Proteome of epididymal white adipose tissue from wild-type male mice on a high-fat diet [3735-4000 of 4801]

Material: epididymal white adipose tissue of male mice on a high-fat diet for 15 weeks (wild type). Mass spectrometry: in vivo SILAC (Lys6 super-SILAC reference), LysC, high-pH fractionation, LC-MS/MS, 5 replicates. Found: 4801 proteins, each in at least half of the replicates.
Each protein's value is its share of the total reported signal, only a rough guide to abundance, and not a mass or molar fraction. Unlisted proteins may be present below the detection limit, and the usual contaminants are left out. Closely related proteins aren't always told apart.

| symbol | protein name | amount (ppm) | seen in |
| --- | --- | --- | --- |
| Pcp4l1 | Purkinje cell protein 4-like protein 1 | 3.4 | 4/5 |
| Wdr45b | WD repeat domain phosphoinositide-interacting protein 3 | 3.4 | 5/5 |
| Serpina3c | Serine protease inhibitor A3C | 3.4 | 4/5 |
| Gnai3 | Guanine nucleotide-binding protein G(i) subunit alpha-3 | 3.4 | 5/5 |
| Arsa | Arylsulfatase A | 3.4 | 5/5 |
| Nip7 | 60S ribosome subunit biogenesis protein NIP7 homolog | 3.4 | 4/5 |
| Sf3b6 | Splicing factor 3B subunit 6 | 3.4 | 5/5 |
| Ampd2 | AMP deaminase 2 | 3.4 | 5/5 |
| Plekhf2 | Pleckstrin homology domain-containing family F member 2 | 3.4 | 3/5 |
| Rab22a | Ras-related protein Rab-22A | 3.4 | 5/5 |
| Itga5 | Integrin alpha-5 | 3.4 | 3/5 |
| Ccdc9 | Coiled-coil domain-containing protein 9 | 3.3 | 3/5 |
| Ppp2r5e | Serine/threonine-protein phosphatase 2A 56 kDa regulatory subunit epsilon isoform | 3.3 | 4/5 |
| Abcb8 | Mitochondrial potassium channel ATP-binding subunit | 3.3 | 5/5 |
| Abcb1a | ATP-dependent translocase ABCB1 | 3.3 | 4/5 |
| Atp1a3 | Sodium/potassium-transporting ATPase subunit alpha-3 | 3.3 | 5/5 |
| Nudt19 | Acyl-coenzyme A diphosphatase NUDT19 | 3.3 | 3/5 |
| Txnl4a | Thioredoxin-like protein 4A | 3.3 | 5/5 |
| Nup37 | Nucleoporin Nup37 | 3.3 | 5/5 |
| Cd84 | SLAM family member 5 | 3.3 | 5/5 |
| Pqbp1 | Polyglutamine-binding protein 1 | 3.3 | 4/5 |
| Rbm12 | RNA-binding protein 12 | 3.3 | 4/5 |
| Exoc6b | Exocyst complex component 6B | 3.3 | 3/5 |
| Znf512 | Zinc finger protein 512 | 3.3 | 4/5 |
| Cd99l2 | CD99 antigen-like protein 2 | 3.3 | 4/5 |
| Pik3c2a | Phosphatidylinositol 4-phosphate 3-kinase C2 domain-containing subunit alpha | 3.3 | 5/5 |
| Clasp1 | CLIP-associating protein 1 | 3.3 | 4/5 |
| Flad1 | FAD synthase | 3.3 | 4/5 |
| Ergic3 | Endoplasmic reticulum-Golgi intermediate compartment protein 3 | 3.3 | 4/5 |
| Nhlrc3 | NHL repeat-containing protein 3 | 3.3 | 4/5 |
| Pet100 | Protein PET100 homolog, mitochondrial | 3.3 | 5/5 |
| Saa3 | Serum amyloid A-3 protein | 3.3 | 4/5 |
| Crtc3 | CREB-regulated transcription coactivator 3 | 3.3 | 3/5 |
| Cd109 | CD109 antigen | 3.3 | 4/5 |
| Nup133 | Nuclear pore complex protein Nup133 | 3.3 | 5/5 |
| Homer3 | Homer protein homolog 3 | 3.3 | 4/5 |
| Stk38l | Serine/threonine-protein kinase 38-like | 3.2 | 5/5 |
| Pus10 | tRNA pseudouridine synthase Pus10 | 3.2 | 5/5 |
| Fabp9 | Fatty acid-binding protein 9 | 3.2 | 5/5 |
| Pde6d | Retinal rod rhodopsin-sensitive cGMP 3',5'-cyclic phosphodiesterase subunit delta | 3.2 | 5/5 |
| Tbc1d17 | TBC1 domain family member 17 | 3.2 | 4/5 |
| Ift22 | Intraflagellar transport protein 22 homolog | 3.2 | 4/5 |
| Slc27a2 | Long-chain fatty acid transport protein 2 | 3.2 | 5/5 |
| Ccdc80 | Coiled-coil domain-containing protein 80 | 3.2 | 4/5 |
| Krr1 | KRR1 small subunit processome component homolog | 3.2 | 3/5 |
| Sugp1 | SURP and G-patch domain-containing protein 1 | 3.2 | 4/5 |
| Tdrd3 | Tudor domain-containing protein 3 | 3.2 | 4/5 |
| Tsr2 | Pre-rRNA-processing protein TSR2 homolog | 3.2 | 5/5 |
| Pnkd | Probable thioesterase PNKD | 3.2 | 5/5 |
| Smtn | Smoothelin | 3.2 | 5/5 |
| Tars2 | Threonine--tRNA ligase, mitochondrial | 3.2 | 4/5 |
| Ado | 2-aminoethanethiol dioxygenase | 3.2 | 5/5 |
| Cacna2d1 | Voltage-dependent calcium channel subunit alpha-2/delta-1 | 3.2 | 5/5 |
| Mlkl | Mixed lineage kinase domain-like protein | 3.2 | 4/5 |
| Phf11 | PHD finger protein 11 | 3.2 | 4/5 |
| Gsk3a | Glycogen synthase kinase-3 alpha | 3.1 | 5/5 |
| Dusp23 | Dual specificity protein phosphatase 23 | 3.1 | 3/5 |
| Eif2b5 | Translation initiation factor eIF2B subunit epsilon | 3.1 | 4/5 |
| F3 | Tissue factor | 3.1 | 4/5 |
| Capn7 | Calpain-7 | 3.1 | 3/5 |
| Uevld | Ubiquitin-conjugating enzyme E2 variant 3 | 3.1 | 5/5 |
| Enah | Protein enabled homolog | 3.1 | 4/5 |
| Kdm1a | Lysine-specific histone demethylase 1A | 3.1 | 5/5 |
| Dhx30 | ATP-dependent RNA helicase DHX30 | 3.1 | 5/5 |
| Trmt6 | tRNA (adenine(58)-N(1))-methyltransferase non-catalytic subunit TRM6 | 3.1 | 4/5 |
| Mical1 | [F-actin]-monooxygenase MICAL1 | 3.1 | 4/5 |
| Hectd3 | E3 ubiquitin-protein ligase HECTD3 | 3.1 | 5/5 |
| Arhgap31 | Rho GTPase-activating protein 31 | 3.1 | 4/5 |
| Mrpl50 | Large ribosomal subunit protein mL50 | 3.1 | 5/5 |
| Tmem126a | Transmembrane protein 126A | 3.1 | 5/5 |
| Pfn2 | Profilin-2 | 3.1 | 4/5 |
| Mtatp8 | ATP synthase F(0) complex subunit 8 | 3.1 | 3/5 |
| Kctd10 | BTB/POZ domain-containing adapter for CUL3-mediated RhoA degradation protein 3 | 3.1 | 3/5 |
| Zfyve16 | Zinc finger FYVE domain-containing protein 16 | 3.1 | 5/5 |
| Aftph | Aftiphilin | 3.1 | 3/5 |
| Trmt112 | Multifunctional methyltransferase subunit TRM112-like protein | 3.1 | 4/5 |
| Matn2 | Matrilin-2 | 3.1 | 5/5 |
| Tigar | Fructose-2,6-bisphosphatase TIGAR | 3.1 | 4/5 |
| Pex3 | Peroxisomal biogenesis factor 3 | 3.1 | 4/5 |
| Zranb2 | Zinc finger Ran-binding domain-containing protein 2 | 3.1 | 5/5 |
| Ccdc186 | Coiled-coil domain-containing protein 186 | 3.1 | 4/5 |
| Vma22 | Vacuolar ATPase assembly protein VMA22 | 3.1 | 3/5 |
| Grk6/Grk5 | G protein-coupled receptor kinase 6 | 3 | 4/5 |
| Odr4 | Protein odr-4 homolog | 3 | 3/5 |
| Rabl3 | Rab-like protein 3 | 3 | 5/5 |
| Pofut1 | GDP-fucose protein O-fucosyltransferase 1 | 3 | 3/5 |
| Cyp4v2 | Cytochrome P450 4V2 | 3 | 5/5 |
| Znrd2 | Protein ZNRD2 | 3 | 3/5 |
| Nop10 | H/ACA ribonucleoprotein complex subunit 3 | 3 | 3/5 |
| Snx8 | Sorting nexin-8 | 3 | 4/5 |
| Dmxl1 | DmX-like protein 1 | 3 | 3/5 |
| Sts | Steryl-sulfatase | 3 | 3/5 |
| Pdcd11 | Protein RRP5 homolog | 3 | 4/5 |
| Nmd3 | 60S ribosomal export protein NMD3 | 3 | 3/5 |
| Scoc | Short coiled-coil protein | 3 | 3/5 |
| Ldlrap1 | Low density lipoprotein receptor adapter protein 1 | 3 | 4/5 |
| Eef1akmt1 | EEF1A lysine methyltransferase 1 | 3 | 4/5 |
| Szrd1 | SUZ RNA-binding domain-containing | 3 | 4/5 |
| Psmd5 | 26S proteasome non-ATPase regulatory subunit 5 | 3 | 4/5 |
| Nhsl2 | NHS-like protein 2 | 3 | 4/5 |
| Snx17 | Sorting nexin-17 | 3 | 3/5 |
| Pklr | Pyruvate kinase PKLR | 3 | 3/5 |
| Sppl2a | Signal peptide peptidase-like 2A | 3 | 4/5 |
| Thoc5 | THO complex subunit 5 homolog | 3 | 3/5 |
| Mcm4 | DNA replication licensing factor MCM4 | 3 | 5/5 |
| Glb1l2 | Beta-galactosidase-1-like protein 2 | 3 | 5/5 |
| Chmp1b2 | Charged multivesicular body protein 1B2 | 3 | 3/5 |
| Vps33b | Vacuolar protein sorting-associated protein 33B | 3 | 4/5 |
| Adprm | Manganese-dependent ADP-ribose/CDP-alcohol diphosphatase | 3 | 4/5 |
| Tradd | Tumor necrosis factor receptor type 1-associated DEATH domain protein | 3 | 5/5 |
| Ptpra | Receptor-type tyrosine-protein phosphatase alpha | 2.9 | 5/5 |
| Chil3 | Chitinase-like protein 3 | 2.9 | 4/5 |
| Gtf2b | Transcription initiation factor IIB | 2.9 | 3/5 |
| Mrpl53 | Large ribosomal subunit protein mL53 | 2.9 | 5/5 |
| Prg2 | Bone marrow proteoglycan | 2.9 | 4/5 |
| Irf2bp2 | Interferon regulatory factor 2-binding protein 2 | 2.9 | 3/5 |
| Arsb | Arylsulfatase B | 2.9 | 5/5 |
| Rmnd1 | Required for meiotic nuclear division protein 1 homolog | 2.9 | 5/5 |
| Apom | Apolipoprotein M | 2.9 | 4/5 |
| Ube4a | Ubiquitin conjugation factor E4 A | 2.9 | 4/5 |
| Mrpl55 | Large ribosomal subunit protein mL55 | 2.9 | 5/5 |
| Cdk2ap1/Cdk2ap2 | Cyclin-dependent kinase 2-associated protein 1 | 2.9 | 4/5 |
| Btd | Biotinidase | 2.9 | 4/5 |
| Mfn1 | Mitofusin-1 | 2.9 | 5/5 |
| Rbfox1/Rbfox2 | RNA binding protein fox-1 homolog 1 | 2.9 | 4/5 |
| Bod1l | Biorientation of chromosomes in cell division protein 1-like 1 | 2.9 | 5/5 |
| Ptgfrn | Prostaglandin F2 receptor negative regulator | 2.9 | 4/5 |
| Sestd1 | SEC14 domain and spectrin repeat-containing protein 1 | 2.9 | 3/5 |
| Bet1 | BET1 homolog | 2.9 | 5/5 |
| Nudt2 | Bis(5'-nucleosyl)-tetraphosphatase [asymmetrical] | 2.9 | 5/5 |
| Abcf3 | ATP-binding cassette sub-family F member 3 | 2.9 | 3/5 |
| Sec14l1 | SEC14-like protein 1 | 2.9 | 5/5 |
| Vps50 | Syndetin | 2.9 | 5/5 |
| Mrps28 | Small ribosomal subunit protein bS1m | 2.8 | 5/5 |
| Trim14 | Tripartite motif-containing protein 14 | 2.8 | 3/5 |
| Dnajc24 | DnaJ homolog subfamily C member 24 | 2.8 | 4/5 |
| Tmcc3 | Transmembrane and coiled-coil domain protein 3 | 2.8 | 4/5 |
| Rgs7 | Regulator of G-protein signaling 7 | 2.8 | 3/5 |
| Akap8l | A-kinase anchor protein 8-like | 2.8 | 4/5 |
| Slc25a35 | Solute carrier family 25 member 35 | 2.8 | 5/5 |
| Pald1 | Paladin | 2.8 | 5/5 |
| Lyar | Cell growth-regulating nucleolar protein | 2.8 | 3/5 |
| Pbdc1 | Protein PBDC1 | 2.8 | 4/5 |
| Yif1b | Protein YIF1B | 2.8 | 4/5 |
| Bles03 | UPF0696 protein C11orf68 homolog | 2.8 | 5/5 |
| Tspan9 | Tetraspanin-9 | 2.8 | 5/5 |
| Smc2 | Structural maintenance of chromosomes protein 2 | 2.8 | 4/5 |
| Rbks | Ribokinase | 2.8 | 3/5 |
| Rasa2 | Ras GTPase-activating protein 2 | 2.8 | 4/5 |
| Themis2 | Protein THEMIS2 | 2.8 | 4/5 |
| Tsr1 | Pre-rRNA-processing protein TSR1 homolog | 2.8 | 5/5 |
| Bcas2 | Pre-mRNA-splicing factor SPF27 | 2.8 | 4/5 |
| RO60 | RNA-binding protein Ro60 | 2.8 | 4/5 |
| Stag1 | Cohesin subunit SA-1 | 2.8 | 4/5 |
| Pole3 | DNA polymerase epsilon subunit 3 | 2.7 | 4/5 |
| Abhd15 | Protein ABHD15 | 2.7 | 5/5 |
| Golph3l | Golgi phosphoprotein 3-like | 2.7 | 4/5 |
| Gpat4 | Glycerol-3-phosphate acyltransferase 4 | 2.7 | 5/5 |
| Prpf38a | Pre-mRNA-splicing factor 38A | 2.7 | 3/5 |
| Tmem165 | Putative divalent cation/proton antiporter TMEM165 | 2.7 | 4/5 |
| Crlf3 | Cytokine receptor-like factor 3 | 2.7 | 4/5 |
| Dpyd | Dihydropyrimidine dehydrogenase [NADP(+)] | 2.7 | 4/5 |
| Cttnbp2nl | CTTNBP2 N-terminal-like protein | 2.7 | 3/5 |
| Wdr91 | WD repeat-containing protein 91 | 2.7 | 4/5 |
| Rps6ka1 | Ribosomal protein S6 kinase alpha-1 | 2.7 | 4/5 |
| Lrba | Lipopolysaccharide-responsive and beige-like anchor protein | 2.7 | 5/5 |
| Rab3il1 | Guanine nucleotide exchange factor for Rab-3A | 2.7 | 4/5 |
| Mtor | Serine/threonine-protein kinase mTOR | 2.7 | 3/5 |
| Ncf4 | Neutrophil cytosol factor 4 | 2.7 | 4/5 |
| Srrm3 | Serine/arginine repetitive matrix protein 3 | 2.7 | 3/5 |
| Abcg2 | Broad substrate specificity ATP-binding cassette transporter ABCG2 | 2.7 | 5/5 |
| Borcs5 | BLOC-1-related complex subunit 5 | 2.7 | 5/5 |
| Prkce | Protein kinase C epsilon type | 2.7 | 5/5 |
| Man2c1 | Alpha-mannosidase 2C1 | 2.7 | 4/5 |
| Cox19 | Cytochrome c oxidase assembly protein COX19 | 2.7 | 4/5 |
| Antxr2 | Anthrax toxin receptor 2 | 2.7 | 5/5 |
| Tamm41 | Phosphatidate cytidylyltransferase, mitochondrial | 2.7 | 3/5 |
| Acot8 | Acyl-coenzyme A thioesterase 8 | 2.7 | 5/5 |
| Pros1 | Vitamin K-dependent protein S | 2.7 | 5/5 |
| Me3 | NADP-dependent malic enzyme, mitochondrial | 2.7 | 5/5 |
| Scfd2 | Sec1 family domain-containing protein 2 | 2.7 | 5/5 |
| Zbp1 | Z-DNA-binding protein 1 | 2.7 | 5/5 |
| Nfic | Nuclear factor 1 C-type | 2.7 | 4/5 |
| Cpsf2 | Cleavage and polyadenylation specificity factor subunit 2 | 2.6 | 5/5 |
| Sgce | Epsilon-sarcoglycan | 2.6 | 3/5 |
| Gbp5 | Guanylate-binding protein 5 | 2.6 | 3/5 |
| Asap2 | Arf-GAP with SH3 domain, ANK repeat and PH domain-containing protein 2 | 2.6 | 3/5 |
| Ccdc88c | Protein Daple | 2.6 | 4/5 |
| Smoc1 | SPARC-related modular calcium-binding protein 1 | 2.6 | 3/5 |
| Mical3 | [F-actin]-monooxygenase MICAL3 | 2.6 | 5/5 |
| Isy1 | Pre-mRNA-splicing factor ISY1 homolog | 2.6 | 4/5 |
| Arl15 | ADP-ribosylation factor-like protein 15 | 2.6 | 4/5 |
| Dars2 | Aspartate--tRNA ligase, mitochondrial | 2.6 | 4/5 |
| Bcl10 | B-cell lymphoma/leukemia 10 | 2.6 | 3/5 |
| P10404 | MLV-related proviral Env polyprotein | 2.6 | 3/5 |
| Steep1 | STING ER exit protein | 2.6 | 5/5 |
| Wdsub1 | WD repeat, SAM and U-box domain-containing protein 1 | 2.6 | 3/5 |
| Ttc4 | Tetratricopeptide repeat protein 4 | 2.6 | 5/5 |
| Fmnl2 | Formin-like protein 2 | 2.6 | 3/5 |
| Gapvd1 | GTPase-activating protein and VPS9 domain-containing protein 1 | 2.6 | 3/5 |
| Phactr4 | Phosphatase and actin regulator 4 | 2.6 | 4/5 |
| Dnajc25 | DnaJ homolog subfamily C member 25 | 2.6 | 5/5 |
| Micu1 | Calcium uptake protein 1, mitochondrial | 2.6 | 4/5 |
| Colec12 | Collectin-12 | 2.6 | 4/5 |
| Pcolce | Procollagen C-endopeptidase enhancer 1 | 2.6 | 3/5 |
| Ccdc51 | Mitochondrial potassium channel | 2.6 | 4/5 |
| Polr2h | DNA-directed RNA polymerases I, II, and III subunit RPABC3 | 2.6 | 4/5 |
| Stx16 | Syntaxin-16 | 2.6 | 4/5 |
| Fto | Alpha-ketoglutarate-dependent dioxygenase FTO | 2.6 | 5/5 |
| Rtf2 | Replication termination factor 2 | 2.6 | 5/5 |
| Stx2 | Syntaxin-2 | 2.6 | 3/5 |
| Ikbkb | Inhibitor of nuclear factor kappa-B kinase subunit beta | 2.6 | 4/5 |
| Dock7 | Dedicator of cytokinesis protein 7 | 2.6 | 3/5 |
| Lipa | Lysosomal acid lipase/cholesteryl ester hydrolase | 2.6 | 4/5 |
| Mcl1 | Induced myeloid leukemia cell differentiation protein Mcl-1 homolog | 2.6 | 5/5 |
| Pid1 | PTB-containing, cubilin and LRP1-interacting protein | 2.6 | 4/5 |
| Miga2 | Mitoguardin 2 | 2.6 | 4/5 |
| Trim47 | E3 ubiquitin-protein ligase TRIM47 | 2.6 | 4/5 |
| F12 | Coagulation factor XII | 2.5 | 3/5 |
| Svep1 | Sushi, von Willebrand factor type A, EGF and pentraxin domain-containing protein 1 | 2.5 | 3/5 |
| Sp1 | Transcription factor Sp1 | 2.5 | 3/5 |
| Riox2 | Ribosomal oxygenase 2 | 2.5 | 5/5 |
| Ogfod1 | Prolyl 3-hydroxylase OGFOD1 | 2.5 | 4/5 |
| Bcar1 | Breast cancer anti-estrogen resistance protein 1 | 2.5 | 5/5 |
| Mapk12 | Mitogen-activated protein kinase 12 | 2.5 | 3/5 |
| Cdk17 | Cyclin-dependent kinase 17 | 2.5 | 5/5 |
| Dmac2l | ATP synthase subunit s, mitochondrial | 2.5 | 5/5 |
| Pdcd4 | Programmed cell death protein 4 | 2.5 | 5/5 |
| Nifk | MKI67 FHA domain-interacting nucleolar phosphoprotein | 2.5 | 4/5 |
| Timm22 | Mitochondrial import inner membrane translocase subunit Tim22 | 2.5 | 4/5 |
| Cachd1 | VWFA and cache domain-containing protein 1 | 2.5 | 4/5 |
| Stag2 | Cohesin subunit SA-2 | 2.5 | 4/5 |
| Ddrgk1 | DDRGK domain-containing protein 1 | 2.5 | 3/5 |
| Rbm27 | RNA-binding protein 27 | 2.5 | 5/5 |
| Rflnb | Refilin-B | 2.5 | 4/5 |
| Nrbf2 | Nuclear receptor-binding factor 2 | 2.5 | 4/5 |
| Tmod1 | Tropomodulin-1 | 2.5 | 4/5 |
| Kdm3b | Lysine-specific demethylase 3B | 2.5 | 4/5 |
| Opa3 | Optic atrophy 3 protein homolog | 2.5 | 3/5 |
| Napepld | N-acyl-phosphatidylethanolamine-hydrolyzing phospholipase D | 2.5 | 4/5 |
| Ash2l | Set1/Ash2 histone methyltransferase complex subunit ASH2 | 2.5 | 5/5 |
| Cetn3 | Centrin-3 | 2.5 | 4/5 |
| Gabpa | GA-binding protein alpha chain | 2.5 | 4/5 |
| Fgf1 | Fibroblast growth factor 1 | 2.5 | 3/5 |
| Casp7 | Caspase-7 | 2.5 | 5/5 |
| Daam1/Daam2 | Disheveled-associated activator of morphogenesis 1 | 2.5 | 4/5 |
| Armt1 | Damage-control phosphatase ARMT1 | 2.5 | 5/5 |
| Nudt18 | 8-oxo-dGDP phosphatase NUDT18 | 2.5 | 5/5 |
| Nmnat3 | Nicotinamide/nicotinic acid mononucleotide adenylyltransferase 3 | 2.5 | 5/5 |
| Maea | E3 ubiquitin-protein transferase MAEA | 2.5 | 3/5 |
| Fam13a | Protein FAM13A | 2.5 | 5/5 |
| Hdac6 | Protein deacetylase HDAC6 | 2.5 | 4/5 |
| Fkbp10 | Peptidyl-prolyl cis-trans isomerase FKBP10 | 2.5 | 4/5 |
| Dis3l2 | DIS3-like exonuclease 2 | 2.5 | 4/5 |
| Dbil5 | Diazepam-binding inhibitor-like 5 | 2.5 | 3/5 |
| Extl3 | Exostosin-like 3 | 2.5 | 3/5 |
| Ppfia2 | Liprin-alpha-2 | 2.4 | 3/5 |
| Numbl | Numb-like protein | 2.4 | 4/5 |
| Rcbtb2 | RCC1 and BTB domain-containing protein 2 | 2.4 | 4/5 |
| L2hgdh | L-2-hydroxyglutarate dehydrogenase, mitochondrial | 2.4 | 4/5 |
| Pcmtd1 | Protein-L-isoaspartate O-methyltransferase domain-containing protein 1 | 2.4 | 5/5 |
| Crot | Peroxisomal carnitine O-octanoyltransferase | 2.4 | 5/5 |
| Tmem11 | Transmembrane protein 11, mitochondrial | 2.4 | 5/5 |
| Srpk1 | SRSF protein kinase 1 | 2.4 | 4/5 |
| Ebna1bp2 | Probable rRNA-processing protein EBP2 | 2.4 | 3/5 |
| Src | Proto-oncogene tyrosine-protein kinase Src | 2.4 | 4/5 |